**Glutathione S-transferase 3, mitochondrial (MGST3) in Homo sapiens (entries 1 to 248 of 994)**

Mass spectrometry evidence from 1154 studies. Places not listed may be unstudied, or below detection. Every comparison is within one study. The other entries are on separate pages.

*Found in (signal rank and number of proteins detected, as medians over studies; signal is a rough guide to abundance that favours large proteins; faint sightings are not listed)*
• right atrial appendage  rank 80 of 3900 (1 study)
• iPSC-derived endothelial cells  rank 100 of 6700 (1 study)
• intestinal organoid monolayers (Homo sapiens with microbial community)  rank 150 of 6300 (1 study)
• valve interstitial cells  rank 180 of 7600 (1 study)
• bile duct  rank 140 of 4600 (1 study)
• cardiac organoids  rank 160 of 5200 (2 studies, 82 to 230)
• left ventricle myocardium  rank 120 of 2700 (2 studies, 88 to 150)
• adrenal medulla  rank 120 of 2400 (1 study)
• entorhinal cortex  rank 180 of 4800 (1 study)
• prostate cancer organoids  rank 230 of 7100 (1 study)
• IMR-90 cells  rank 240 of 7500 (1 study)
• cultured adipocytes  rank 220 of 6000 (1 study)
• CA1 region of hippocampus  rank 240 of 5300 (1 study)
• hippocampal graft (Homo sapiens with Mus musculus)  rank 280 of 7600 (1 study)
• liver metastasis  rank 270 of 7000 (1 study)
• thoracic aorta  rank 280 of 6800 (1 study)
• myocardium  rank 190 of 2800 (1 study)
• bone marrow stromal stem cells  rank 220 of 3700 (1 study)
• cardiac microtissue  rank 240 of 3300 (1 study)
• left ventricle  rank 290 of 5000 (5 studies, 240 to 2100)
• right ventricle myocardium  rank 210 of 2600 (1 study)
• temporal cortex  rank 290 of 4800 (2 studies, 270 to 320)
• interventricular septum  rank 320 of 5400 (1 study)
• femoral artery  rank 270 of 3600 (1 study)
• jejunal enterocytes  rank 350 of 6200 (1 study)
• paraganglioma  rank 280 of 3500 (1 study)
• iPSC-derived cardiomyocytes  rank 390 of 6000 (7 studies, 180 to 2900)
• CD8+ T cell clones  rank 280 of 2800 (1 study)
• metastatic pancreatic ductal adenocarcinoma tumor  rank 440 of 7000 (1 study)
• SW1463 cells  rank 500 of 8600 (1 study)
• OV231 cells  rank 460 of 7200 (1 study)
• heart left ventricle  rank 310 of 3100 (5 studies, 200 to 940)
• adrenal gland  rank 440 of 6300 (3 studies, 220 to 1400)
• Calu-3 cells  rank 480 of 7400 (2 studies, 450 to 520)
• brown adipocytes  rank 310 of 3100 (1 study)
• heart  rank 290 of 2400 (6 studies, 100 to 1500)
• pancreatic ductal adenocarcinoma xenograft (Homo sapiens with Mus musculus)  rank 310 of 2800 (1 study)
• induced hepatocytes  rank 470 of 5900 (1 study)
• parietal cortex  rank 370 of 3700 (1 study)
• jejunal mucosa  rank 500 of 6400 (1 study)
• kidney cortex  rank 430 of 4600 (2 studies, 260 to 600)
• occipital cortex  rank 390 of 3800 (1 study)
• dentate gyrus  rank 440 of 4900 (1 study)
• jejunal enteroids  rank 530 of 6700 (1 study)
• diffuse intrinsic pontine glioma cells  rank 340 of 2600 (1 study)
• type 2 skeletal muscle fibers  rank 300 of 1900 (1 study)
• brainstem  rank 430 of 4000 (1 study)
• pericytes  rank 550 of 6500 (1 study)
• Calu-3 cells (Homo sapiens with Severe acute respiratory syndrome coronavirus 2)  rank 580 of 7400 (4 studies, 210 to 3500)
• NCI-H660 cells  rank 660 of 9500 (1 study)
• microglia  rank 580 of 7200 (1 study)
• perirhinal cortex  rank 490 of 4900 (1 study)
• anterior lens capsule  rank 510 of 5500 (1 study)
• glioblastoma primary cells  rank 400 of 3200 (1 study)
• cytotrophoblast progenitor cells  rank 390 of 2900 (1 study)
• muscle-tendon tissue  rank 390 of 3000 (1 study)
• type 1 skeletal muscle fibers  rank 310 of 1900 (1 study)
• QH cells  rank 430 of 3500 (1 study)
• temporal lobe  rank 450 of 3800 (1 study)
• duodenum  rank 270 of 1300 (2 studies, 220 to 320)
• soleus muscle  rank 500 of 4700 (2 studies, 410 to 600)
• iPSC-derived neurons  rank 620 of 6900 (5 studies, 240 to 4400)
• brain  rank 530 of 4900 (4 studies, 180 to 1300)
• adipocytes  rank 460 of 3700 (2 studies, 290 to 640)
• NCI-H292 cells  rank 600 of 6000 (1 study)
• skin tumor  rank 460 of 3500 (2 studies, 170 to 760)
• urinary bladder  rank 530 of 4600 (1 study)
• nasal epithelium ALI culture  rank 520 of 4300 (1 study)
• nasal epithelium ALI culture (Homo sapiens with Severe acute respiratory syndrome coronavirus 2)  rank 520 of 4300 (1 study)
• hippocampus  rank 530 of 4500 (4 studies, 240 to 1300)
• cardiac endothelial cells  rank 730 of 8400 (1 study)
• ACH-3P cells  rank 420 of 2600 (1 study)
• blood outgrowth endothelial cells  rank 760 of 8300 (1 study)
• skeletal muscle  rank 380 of 2100 (17 studies, middle half 260 to 490)
• substantia nigra  rank 480 of 3200 (4 studies, 180 to 1600)
• high-grade glioma  rank 570 of 4600 (1 study)
• monocytes (Homo sapiens with Zika virus)  rank 460 of 2800 (1 study)
• HepaRG cells  rank 410 of 2200 (3 studies, 310 to 1300)
• kidney endothelial cells  rank 810 of 8500 (1 study)
• medulla oblongata  rank 470 of 2900 (1 study)
• visceral adipose tissue  rank 420 of 2300 (3 studies, 290 to 860)
• fibroblasts  rank 620 of 4700 (5 studies, 320 to 4100)
• KM12 cells  rank 680 of 5500 (2 studies, 500 to 860)
• colon mucosa  rank 560 of 3700 (4 studies, 380 to 1300)
• NBL-S cells  rank 570 of 3900 (1 study)
• ChiPS4 cells  rank 570 of 3900 (1 study)
• myospheres  rank 460 of 2500 (1 study)
• hCMEC/D3 cells  rank 690 of 5500 (2 studies, 280 to 1100)
• astrocytes  rank 700 of 5600 (1 study)
• endothelial colony forming cells  rank 880 of 8300 (1 study)
• enteroids  rank 770 of 6300 (1 study)
• pericytes (Homo sapiens with Human immunodeficiency virus 1 with Severe acute respiratory syndrome coronavirus 2)  rank 780 of 6500 (1 study)
• craniopharyngioma  rank 580 of 3600 (1 study)
• LX-2 cells  rank 830 of 7300 (2 studies, 680 to 990)
• hepatic stellate cells  rank 800 of 6400 (1 study)
• cerebral cortex  rank 740 of 5500 (5 studies, 690 to 1100)
• LM3 cells  rank 720 of 5300 (1 study)
• CuFi-5 cells  rank 620 of 3700 (1 study)
• skeletal muscle fibers  rank 460 of 2000 (7 studies, 250 to 870)
• imBMEP-A cells  rank 610 of 3500 (1 study)
• monocyte-derived macrophages  rank 740 of 5000 (8 studies, middle half 480 to 1600)
• LGG275 astrocytoma cells  rank 760 of 5300 (1 study)
• H1944 cells  rank 540 of 2700 (1 study)
• lung endothelial cells  rank 980 of 8500 (1 study)
• skin fibroblasts  rank 710 of 4400 (5 studies, 180 to 1300)
• A549-ACE2 cells (Homo sapiens with Severe acute respiratory syndrome-related coronavirus)  rank 800 of 5700 (1 study)
• feces  rank 260 of 610 (1 study)
• placental villi (Homo sapiens with Zika virus)  rank 610 of 3200 (1 study)
• skeletal muscle myotubes  rank 630 of 3400 (2 studies, 420 to 830)
• bone marrow  rank 670 of 3800 (2 studies, 580 to 770)
• hepatocyte-like cells  rank 620 of 3300 (1 study)
• leukemic stem/progenitor cells  rank 970 of 7800 (1 study)
• colorectal cancer organoids  rank 870 of 6200 (3 studies, 360 to 2000)
• hepatic progenitor cells  rank 640 of 3400 (1 study)
• placental villi  rank 630 of 3200 (1 study)
• synovial membrane  rank 930 of 7000 (1 study)
• patient-derived tumoroids  rank 910 of 6600 (1 study)
• liver endothelial cells  rank 1000 of 8400 (1 study)
• circulating osteoprogenitor cells  rank 610 of 2900 (1 study)
• meningioma  rank 530 of 2100 (1 study)
• limbal epithelial stem cells  rank 730 of 4100 (1 study)
• frontal cortex  rank 700 of 3700 (5 studies, 340 to 2100)
• iPSC-derived cardiac cells  rank 960 of 6800 (1 study)
• HUVEC  rank 940 of 6500 (5 studies, 190 to 3600)
• pericytes (Homo sapiens with Severe acute respiratory syndrome coronavirus 2)  rank 940 of 6500 (1 study)
• vertebral bone marrow  rank 320 of 760 (1 study)
• Caco-2 cells  rank 790 of 4500 (5 studies, 180 to 2400)
• liver sinusoidal endothelial cells  rank 970 of 6800 (1 study)
• ovarian tumor  rank 1000 of 7300 (3 studies, 380 to 3500)
• SK-MEL-239 cells  rank 810 of 4700 (1 study)
• olfactory mucosa  rank 700 of 3300 (1 study)
• premotor cortex  rank 740 of 3700 (1 study)
• OVCAR-3 cells  rank 1000 of 7300 (3 studies, 760 to 1100)
• iris  rank 640 of 2800 (1 study)
• lung microvascular endothelial cells  rank 830 of 4600 (1 study)
• 2-cell embryo  rank 960 of 6100 (1 study)
• brain organoids (Homo sapiens with Oropouche virus)  rank 900 of 5200 (1 study)
• amnion  rank 570 of 2100 (1 study)
• articular chondrocytes  rank 1100 of 7200 (1 study)
• cortical neurons  rank 590 of 2200 (1 study)
• KGN cells  rank 810 of 4100 (3 studies, 750 to 1400)
• HaCaT cells  rank 970 of 5800 (5 studies, 320 to 2900)
• lung tumor  rank 880 of 4700 (5 studies, 330 to 1700)
• astrocytes (Homo sapiens with Severe acute respiratory syndrome coronavirus 2)  rank 960 of 5600 (1 study)
• gastric cancer cell lines  rank 1100 of 7500 (1 study)
• 3D bone model  rank 750 of 3300 (1 study)
• astrocytes (Homo sapiens with Human immunodeficiency virus 1 with Severe acute respiratory syndrome coronavirus 2)  rank 960 of 5600 (1 study)
• intestinal epithelial cell monolayers  rank 960 of 5500 (1 study)
• AML blasts  rank 980 of 5800 (2 studies, 310 to 1700)
• SK-N-BE(2)-C cells  rank 890 of 4700 (1 study)
• mobilized peripheral blood CD34+ cells  rank 1200 of 8300 (1 study)
• low-grade serous ovarian cancer cells  rank 760 of 3400 (1 study)
• stem cell-derived cardiomyocyte aggregates  rank 830 of 4000 (1 study)
• H441 cells  rank 1200 of 7600 (3 studies, 600 to 4600)
• primary hepatocytes  rank 930 of 4900 (3 studies, 250 to 1500)
• MNT-1 cells  rank 1000 of 5800 (2 studies, 620 to 1400)
• sonicate fluid  rank 700 of 2700 (1 study)
• lung  rank 930 of 4700 (7 studies, 380 to 2500)
• brain endothelial cells  rank 1200 of 8500 (1 study)
• iPSC-derived midbrain dopaminergic neurons  rank 1100 of 6800 (2 studies, 780 to 1500)
• thyroid  rank 640 of 2200 (1 study)
• abdominal aorta  rank 340 of 600 (1 study)
• dermal fibroblasts  rank 1000 of 5300 (10 studies, middle half 870 to 1300)
• memory T cells  rank 1000 of 5500 (1 study)
• Caki-2 cells  rank 790 of 3300 (1 study)
• pancreatic tumor  rank 990 of 5100 (4 studies, 280 to 1200)
• appendix  rank 630 of 2000 (1 study)
• left atrial appendage  rank 650 of 2200 (1 study)
• iPSC-derived dopaminergic neurons  rank 1300 of 8800 (1 study)
• white matter  rank 710 of 2500 (4 studies, 470 to 1000)
• JHOC-5 cells  rank 1200 of 6900 (2 studies, 370 to 2000)
• ileum  rank 850 of 3500 (1 study)
• ML-2 cells  rank 1100 of 5800 (1 study)
• cardiac fibroblasts  rank 830 of 3200 (2 studies, 700 to 950)
• trophectoderm-like cells  rank 1400 of 8600 (1 study)
• Tig120 fibroblasts  rank 860 of 3500 (1 study)
• iPSC-derived cortical neurons  rank 1100 of 5500 (2 studies)
• SK-MEL-28 cells  rank 840 of 3100 (1 study)
• cerebellum  rank 920 of 3700 (5 studies, 480 to 1500)
• BE(2)-C cells  rank 1100 of 5400 (2 studies, 490 to 1700)
• iPSC-derived myoblasts  rank 1100 of 5700 (1 study)
• BT40 cells  rank 1000 of 4600 (1 study)
• iPSC-derived astrocytes  rank 1300 of 6800 (4 studies, 110 to 1400)
• ovary  rank 910 of 3600 (2 studies, 810 to 1000)
• kidney  rank 830 of 3000 (7 studies, 200 to 1700)
• germinal vesicle oocytes  rank 1200 of 6000 (1 study)
• LS1034 cells  rank 1400 of 7900 (1 study)
• coronary artery endothelial cells  rank 960 of 3900 (2 studies, 850 to 1100)
• retina  rank 980 of 4100 (2 studies, 830 to 1100)
• hepatocytes  rank 950 of 3800 (6 studies, 540 to 1400)
• cortical plate  rank 780 of 2600 (1 study)
• HGEK-16 gingival keratinocytes  rank 860 of 3100 (1 study)
• NUGC-4 cells  rank 750 of 2300 (1 study)
• temporal artery  rank 1000 of 4200 (1 study)
• olfactory bulb  rank 860 of 3000 (2 studies, 650 to 1100)
• KURAMOCHI cells  rank 1100 of 5100 (1 study)
• EA.hy926 cells  rank 1400 of 7900 (2 studies, 1000 to 1800)
• bile  rank 710 of 2000 (2 studies, 630 to 790)
• A549 cells (Homo sapiens with Influenza A virus)  rank 1400 of 7300 (2 studies, 930 to 1800)
• PSN1 cells  rank 1500 of 8900 (1 study)
• amygdala  rank 660 of 1700 (1 study)
• amniotic fluid cells  rank 820 of 2700 (1 study)
• U-87 MG cells  rank 1400 of 7400 (3 studies, 680 to 1900)
• myotubes  rank 980 of 3700 (2 studies, 810 to 1100)
• organotypic epidermis  rank 1300 of 6700 (1 study)
• liver  rank 1100 of 4700 (20 studies, middle half 730 to 1600)
• lymph node  rank 730 of 2000 (1 study)
• foreskin fibroblasts  rank 900 of 3000 (3 studies, 810 to 1500)
• macrophages  rank 990 of 3600 (2 studies, 380 to 1600)
• KM12L4a cells  rank 1200 of 5600 (1 study)
• colon  rank 990 of 3500 (6 studies, 470 to 2200)
• colorectal tumor  rank 1100 of 4000 (5 studies, 430 to 3800)
• MOLM-13 cells  rank 1500 of 7600 (2 studies, 1400 to 1500)
• SU-DIPGXIII cells  rank 860 of 2600 (1 study)
• iPS cells  rank 1400 of 7100 (2 studies)
• hepatocyte spheroids  rank 960 of 3200 (3 studies, 810 to 1000)
• hTERT-BJ-5ta fibroblasts  rank 820 of 2300 (1 study)
• dental pulp  rank 500 of 870 (1 study)
• peripheral blood leukocytes  rank 1100 of 4100 (1 study)
• monocytes  rank 860 of 2600 (2 studies, 420 to 1300)
• prefrontal cortex  rank 1200 of 5000 (2 studies, 210 to 2200)
• AC16 cells  rank 1400 of 6500 (2 studies, 1300 to 1400)
• THP-1 cells (Homo sapiens with Mycobacterium marinum)  rank 950 of 3100 (1 study)
• NLF cells  rank 1000 of 3600 (1 study)
• iPSC-derived cardioids  rank 1200 of 4600 (1 study)
• bronchial epithelial cells (Homo sapiens with Severe acute respiratory syndrome-related coronavirus)  rank 1300 of 5400 (1 study)
• telencephalic organoids  rank 1300 of 5900 (1 study)
• occipital artery  rank 1100 of 4200 (1 study)
• SW480 cells  rank 1500 of 7900 (5 studies, 770 to 2500)
• SK-OV-3 cells  rank 1200 of 4800 (3 studies, 1200 to 1500)
• ovarian carcinoma  rank 1200 of 4400 (1 study)
• internal thoracic artery endothelial cells  rank 960 of 3000 (1 study)
• TT cells  rank 1600 of 8100 (1 study)
• subcutaneous adipose tissue  rank 970 of 3100 (4 studies, 490 to 1100)
• umbilical vein endothelial cells  rank 1300 of 5400 (3 studies, 300 to 3800)
• HPAF-II cells  rank 910 of 2700 (3 studies, 690 to 1400)
• lung alveoli  rank 720 of 1700 (1 study)
• naive T cells  rank 1300 of 5400 (1 study)
• colorectal adenoma  rank 1300 of 5200 (2 studies, 930 to 1600)
• SH-SY5Y cells  rank 1500 of 7500 (13 studies, middle half 960 to 1900)
• skin  rank 1000 of 3400 (9 studies, middle half 840 to 1400)
• rectal cancer  rank 1100 of 4000 (1 study)
• OKF6/TERT1 cells  rank 1100 of 4100 (1 study)
• HGEK-16 gingival keratinocytes (Homo sapiens with Aggregatibacter aphrophilus)  rank 1000 of 3300 (1 study)
• HFF-1 cells (Homo sapiens with Monkeypox virus)  rank 980 of 3000 (1 study)
• OV81.2 cells  rank 1500 of 7200 (1 study)
• epiretinal membrane  rank 610 of 1200 (1 study)
• D283 Med cells  rank 1800 of 9600 (1 study)